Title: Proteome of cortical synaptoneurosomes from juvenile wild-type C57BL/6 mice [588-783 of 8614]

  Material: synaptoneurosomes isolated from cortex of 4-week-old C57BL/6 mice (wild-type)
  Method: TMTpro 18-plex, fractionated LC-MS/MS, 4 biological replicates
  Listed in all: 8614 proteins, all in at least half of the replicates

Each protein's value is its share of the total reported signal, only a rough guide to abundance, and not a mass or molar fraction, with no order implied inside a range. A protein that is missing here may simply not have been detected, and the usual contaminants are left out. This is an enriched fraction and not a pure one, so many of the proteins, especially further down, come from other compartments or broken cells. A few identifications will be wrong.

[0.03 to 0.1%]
gene name	description	annotated in
Acad9	Complex I assembly factor ACAD9, mitochondrial	mitochondrion
Acot7	Cytosolic acyl coenzyme A thioester hydrolase	cytoplasm and cytosol
Acsf2	Medium-chain acyl-CoA ligase ACSF2, mitochondrial	mitochondrion
Actr2	Actin-related protein 2	cytoplasm and cytoskeleton
Adgrb1	Adhesion G protein-coupled receptor B1	cell membrane and cell projection
Agk	Acylglycerol kinase, mitochondrial	mitochondrion
Ajm1	Apical junction component 1 homolog	apical cell membrane and cell projection
Alb	Albumin	secreted
Aldh7a1	Alpha-aminoadipic semialdehyde dehydrogenase	cytoplasm and cytosol
Ank1	Ankyrin-1	cytoplasm and cytoskeleton
Anxa7	Annexin A7	
Appl1	DCC-interacting protein 13-alpha	early endosome membrane and nucleus
Arfgef1	Brefeldin A-inhibited guanine nucleotide-exchange protein 1	cytoplasm and perinuclear region
Arfgef3	Brefeldin A-inhibited guanine nucleotide-exchange protein 3	cytoplasmic vesicle and secretory vesicle
Arhgap35	Rho GTPase-activating protein 35	cytoplasm and cytoskeleton
Arhgap5	Rho GTPase-activating protein 5	cytoplasm and cell membrane
Arhgef7	Rho guanine nucleotide exchange factor 7	cell junction and focal adhesion
Asap1	ArfGAP with SH3 domain, ankyrin repeat and PH domain1	
Atad3a	ATPase family AAA domain-containing protein 3A	mitochondrion
Atp1b2	Sodium/potassium-transporting ATPase subunit beta-2	cell membrane
Bcan	Brevican core protein	secreted and extracellular space
Blmh	Bleomycin hydrolase	cytoplasm and cytoplasmic granule
Cadm1	Cell adhesion molecule 1	cell membrane and synaptic cell membrane
Cadm3	Cell adhesion molecule 3	cell membrane and cell junction
Cadps2	Calcium-dependent secretion activator 2	cytoplasmic vesicle membrane and synapse
Calr	Calreticulin	endoplasmic reticulum and cytoplasm
Camk2d	calcium/calmodulin-dependent protein kinase	
Camk2g	calcium/calmodulin-dependent protein kinase	
Capza2	F-actin-capping protein subunit alpha-2	
Cbr1	Carbonyl reductase [NADPH] 1	cytoplasm
Ccdc88a	Girdin	cell membrane and cytoplasm
Cct6a	T-complex protein 1 subunit zeta	cytoplasm
Cd47	Leukocyte surface antigen CD47	cell membrane
Cdh2	Cadherin-2	cell membrane and sarcolemma
Clta	Clathrin light chain	
Cndp2	Cytosolic non-specific dipeptidase	cytoplasm
Cntnap2	Contactin-associated protein-like 2	membrane and cell projection
Coro1a	Coronin-1A	cytoplasm and cytoskeleton
Cox5a	Cytochrome c oxidase subunit 5A, mitochondrial	mitochondrion
Cox6c	Cytochrome c oxidase subunit 6C	mitochondrion
Cox7a2	Cytochrome c oxidase subunit 7A2, mitochondrial	mitochondrion
Csnk2a1	Casein kinase II subunit alpha	nucleus
D430041D05Rik	RIKEN cDNA D430041D05 gene	
Daam1	Disheveled-associated activator of morphogenesis 1	cytoplasm and cytoskeleton
Dab2ip	Disabled homolog 2-interacting protein	cytoplasm and cell membrane
Dagla	Diacylglycerol lipase-alpha	cell membrane and cell projection
Dbi	Acyl-CoA-binding protein	endoplasmic reticulum and Golgi
Dctn2	Dynactin subunit 2	cytoplasm and cytoskeleton
Ddah1	N(G),N(G)-dimethylarginine dimethylaminohydrolase 1	
Ddx5	Probable ATP-dependent RNA helicase DDX5	nucleus and nucleolus
Dip2b	Disco-interacting protein 2 homolog B	cell projection and dendrite
Dlgap1	Disks large-associated protein 1	cell membrane and postsynaptic density
Dnajc13	DnaJ heat shock protein family (Hsp40) member C13	
Dnajc6	Auxilin	cytoplasmic vesicle and clathrin-coated vesicle
Ehd1	EH domain-containing protein 1	recycling endosome membrane and early endosome membrane
Eif4a2	Eukaryotic initiation factor 4A-II	
Eif4g1	Eukaryotic translation initiation factor 4 gamma 1	cytoplasm and nucleus
Eif4g3	Eukaryotic translation initiation factor 4 gamma 3	
Eprs1	Bifunctional glutamate/proline--tRNA ligase	cytoplasm and cytosol
Etfb	Electron transfer flavoprotein subunit beta	mitochondrion
Etfdh	Electron transfer flavoprotein-ubiquinone oxidoreductase, mitochondrial	mitochondrion
Farp1	FERM, ARHGEF and pleckstrin domain-containing protein 1	cell membrane and synapse
Fermt2	Fermitin family homolog 2	cytoplasm and cell cortex
Flot1	Flotillin-1	cell membrane and endosome
Fry	Protein furry homolog	cytoplasm and cytoskeleton
Gak	Cyclin-G-associated kinase	cytoplasm and perinuclear region
Gas7	Growth arrest-specific protein 7	cytoplasm
Gcn1	Stalled ribosome sensor GCN1	cytoplasm
Gk	Glycerol kinase	mitochondrion and nucleus
Gnb2	Guanine nucleotide-binding protein G(I)/G(S)/G(T) subunit beta-2	cytoplasm and perinuclear region
Gpd1	Glycerol-3-phosphate dehydrogenase [NAD(+)], cytoplasmic	cytoplasm
Gria1	Glutamate receptor	
Gripap1	GRIP1 associated protein 1	
Grm2	Metabotropic glutamate receptor 2	cell membrane and synapse
Gsn	Gelsolin	cytoplasm and cytoskeleton
Gstm5	Glutathione S-transferase Mu 5	cytoplasm
Gucy1b1	Guanylate cyclase soluble subunit beta-1	cytoplasm
Hist2h2aa1/H2ac20	Histone H2A type 2-A	nucleus and chromosome
Hmox2	Heme oxygenase 2	microsome membrane and endoplasmic reticulum
Hnrnpa3	Heterogeneous nuclear ribonucleoprotein A3	nucleus
Hnrnpk	Heterogeneous nuclear ribonucleoprotein K	cytoplasm and nucleus
Hnrnpr	Heterogeneous nuclear ribonucleoprotein Q	
Hp1bp3	Heterochromatin protein 1-binding protein 3	nucleus and chromosome
Hpcal4	Hippocalcin-like protein 4	
Hspg2	Basement membrane-specific heparan sulfate proteoglycan core protein	secreted and extracellular space
Hyou1	Hypoxia up-regulated protein 1	endoplasmic reticulum
Idh2	Isocitrate dehydrogenase [NADP], mitochondrial	mitochondrion
Ipo5	Importin-5	cytoplasm and nucleus
Kbtbd11	Kelch repeat and BTB domain-containing protein 11	
Kcnma1	Calcium-activated potassium channel subunit alpha-1	cell membrane
Kctd16	BTB/POZ domain-containing protein KCTD16	presynaptic cell membrane and postsynaptic cell membrane
Lap3	Cytosol aminopeptidase	cytoplasm
Lgi1	Leucine-rich glioma-inactivated protein 1	secreted and synapse
Lmnb2	Lamin-B2	nucleus
Lta4h	Leukotriene A-4 hydrolase	cytoplasm
Magi2	Membrane-associated guanylate kinase, WW and PDZ domain-containing protein 2	
Maob	Amine oxidase [flavin-containing] B	mitochondrion
Mapk8ip3	C-Jun-amino-terminal kinase-interacting protein 3	cytoplasm and Golgi
Mapre2	Microtubule-associated protein RP/EB family member 2	cytoplasm and cytoskeleton
Me1	NADP-dependent malic enzyme	cytoplasm
Mthfd1	C-1-tetrahydrofolate synthase, cytoplasmic	cytoplasm
Myef2	Myelin expression factor 2	nucleus
Nav1	Neuron navigator 1	cytoplasm and cytoskeleton
Ncald	Neurocalcin-delta	
Ncdn	Neurochondrin	cytoplasm and cytosol
Ncl	Nucleolin	nucleus and nucleolus
Ndufa13	NADH dehydrogenase [ubiquinone] 1 alpha subcomplex subunit 13	mitochondrion and nucleus
Ndufa2	NADH dehydrogenase [ubiquinone] 1 alpha subcomplex subunit 2	mitochondrion
Nedd4l	E3 ubiquitin-protein ligase NEDD4-like	cytoplasm and Golgi
Nefh	Neurofilament heavy polypeptide	cytoplasm and cytoskeleton
Nipsnap1	Protein NipSnap homolog 1	mitochondrion
Nlgn3	Neuroligin-3	cell membrane and synapse
Nsfl1c	NSFL1 cofactor p47	nucleus and Golgi
Oat	Ornithine aminotransferase, mitochondrial	mitochondrion
Osbpl8	Oxysterol-binding protein-related protein 8	endoplasmic reticulum and nucleus
Pcca	Propionyl-CoA carboxylase alpha chain, mitochondrial	mitochondrion
Pccb	Propionyl-CoA carboxylase beta chain, mitochondrial	mitochondrion
Pex5l	PEX5-related protein	cytoplasm and membrane
Phf24	PHD finger protein 24	
Phgdh	D-3-phosphoglycerate dehydrogenase	
Ppa1	Inorganic pyrophosphatase	cytoplasm
Ppp2cb	Serine/threonine-protein phosphatase 2A catalytic subunit beta isoform	cytoplasm and nucleus
Ppp2r5d	Serine/threonine-protein phosphatase 2A 56 kDa regulatory subunit	
Ppp5c	Serine/threonine-protein phosphatase 5	nucleus and cytoplasm
Prkar1a	cAMP-dependent protein kinase type I-alpha regulatory subunit	cell membrane
Prkar2a	cAMP-dependent protein kinase type II-alpha regulatory subunit	cytoplasm and cell membrane
Prkca	Protein kinase C alpha type	cytoplasm and cell membrane
Psmc2	26S proteasome regulatory subunit 7	cytoplasm
Psmc3	26S proteasome regulatory subunit 6A	cytoplasm and nucleus
Psmc4	26S proteasome regulatory subunit 6B	cytoplasm and nucleus
Psmd1	26S proteasome non-ATPase regulatory subunit 1	
Psmd3	26S proteasome non-ATPase regulatory subunit 3	
Ptpn11	Tyrosine-protein phosphatase non-receptor type 11	cytoplasm
Rab3gap2	Rab3 GTPase-activating protein non-catalytic subunit	cytoplasm and endoplasmic reticulum
Rabep1	Rab GTPase-binding effector protein 1	cytoplasm and early endosome
Rapgef4	Rap guanine nucleotide exchange factor 4	cytoplasm and membrane
Rufy3	Protein RUFY3	cytoplasm and endomembrane system
Scg2	Secretogranin-2	secreted
Scrn1	Secernin-1	cytoplasm
Sf3b1	Splicing factor 3B subunit 1	nucleus
Sf3b2	Splicing factor 3B subunit 2	nucleus
Sfxn3	Sideroflexin-3	mitochondrion
Skp1	S-phase kinase-associated protein 1	
Slc25a11	Mitochondrial 2-oxoglutarate/malate carrier protein	mitochondrion
Sncb	Beta-synuclein	cytoplasm
Snph	Syntaphilin	membrane and synapse
Sorbs1	Sorbin and SH3 domain-containing protein 1	cell junction and adherens junction
Srgap2	SLIT-ROBO Rho GTPase-activating protein 2	cell membrane and cell projection
Srsf1	Serine/arginine-rich splicing factor 1	cytoplasm and nucleus
Stxbp5l	Syntaxin-binding protein 5-like	cytoplasm and cell membrane
Sv2b	Synaptic vesicle glycoprotein 2B	cytoplasmic vesicle and secretory vesicle
Syn3	Synapsin-3	cytoplasmic vesicle and secretory vesicle
Tanc2	Protein TANC2	cell projection and dendritic spine
Tcp1	T-complex protein 1 subunit alpha	cytoplasm and cytosol
Tln1	Talin-1	cell projection and ruffle membrane
Tnks1bp1	182 kDa tankyrase-1-binding protein	nucleus and cytoplasm
Tpr	Nucleoprotein TPR	nucleus and nuclear pore complex
Trap1	Heat shock protein 75 kDa, mitochondrial	mitochondrion
Ugp2	UTP--glucose-1-phosphate uridylyltransferase	cytoplasm
Vcpip1	Deubiquitinating protein VCPIP1	nucleus and cytoplasm
Vim	Vimentin	cytoplasm and cytoskeleton
Vps50	Syndetin	recycling endosome and membrane
Xpo1	Exportin-1	cytoplasm and nucleus
Yars	Tyrosine--tRNA ligase	
Ywhaq	14-3-3 protein theta	cytoplasm

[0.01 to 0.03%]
gene	name	annotated in
Adgrl3	Adhesion G protein-coupled receptor L3	cell membrane and postsynaptic cell membrane
Ap1m1	AP-1 complex subunit mu-1	Golgi and cytoplasmic vesicle
Arhgap44	Rho GTPase-activating protein 44	cell projection and dendritic spine
Birc6	Dual E2 ubiquitin-conjugating enzyme/E3 ubiquitin-protein ligase BIRC6	Golgi and endosome
Camsap3	Calmodulin-regulated spectrin-associated protein 3	cytoplasm and cytoskeleton
Cdh13	Cadherin-13	cell membrane and cytoplasm
Copa	Coatomer subunit alpha	cytoplasm and Golgi
Cul2	Cullin-2	nucleus
Cyld	Ubiquitin carboxyl-terminal hydrolase CYLD	cytoplasm and perinuclear region
Ddx3x/D1Pas1	ATP-dependent RNA helicase DDX3X	cell membrane and nucleus
Dpp3	Dipeptidyl peptidase 3	cytoplasm and cytosol
Epha4	Ephrin type-A receptor 4	cell membrane and cell projection
Epn1	Epsin-1	cytoplasm and cell membrane
Hsd17b4	Peroxisomal multifunctional enzyme type 2	peroxisome
Lamc1	Laminin subunit gamma-1	secreted and extracellular space
Macroh2a1	Core histone macro-H2A.1	nucleus and chromosome
Ndrg3	Protein NDRG3	
Nipsnap2	Protein NipSnap homolog 2	mitochondrion and cytoplasm
Nudc	Nuclear migration protein nudC	cytoplasm and cytoskeleton
Ola1	Obg-like ATPase 1	cytoplasm and nucleus
Park7	Parkinson disease protein 7 homolog	cell membrane and cytoplasm
Pfn1	Profilin-1	cytoplasm and cytoskeleton
Psmc1	26S proteasome regulatory subunit 4	cytoplasm and nucleus
Rab11b	Ras-related protein Rab-11B	recycling endosome membrane and cytoplasmic vesicle
Rnpep	Aminopeptidase B	secreted
Rras2	Ras-related protein R-Ras2	cell membrane and Golgi
Scamp1	Secretory carrier-associated membrane protein 1	Golgi and recycling endosome membrane
Slc25a5	ADP/ATP translocase 2	mitochondrion and membrane
Snd1	Staphylococcal nuclease domain-containing protein 1	cytoplasm and nucleus
Tnc	Tenascin	secreted and extracellular space
Vapb	Vesicle-associated membrane protein-associated protein B	endoplasmic reticulum